# Ccrl2, C-C chemokine receptor-like 2, Mus musculus [O35457]

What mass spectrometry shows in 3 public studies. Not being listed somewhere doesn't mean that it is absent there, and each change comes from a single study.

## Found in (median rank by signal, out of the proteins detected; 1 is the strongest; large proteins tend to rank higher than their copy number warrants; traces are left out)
* spinal cord macrophages	#4500 of 8400 (1 study)

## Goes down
* LPS plus dexamethasone vs LPS alone (24 h), in bone marrow-derived macrophages differentiated in vitro with M-CSF from C57BL/6J mice: 1.9-fold (n=4)

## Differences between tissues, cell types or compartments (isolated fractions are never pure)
* lung vs liver, ZT7, in Mus musculus nuclear extract: quantified only in Lung ZT7 (n=3)
* lung vs liver, ZT10, in Mus musculus nuclear extract: quantified only in Lung ZT10 (n=3)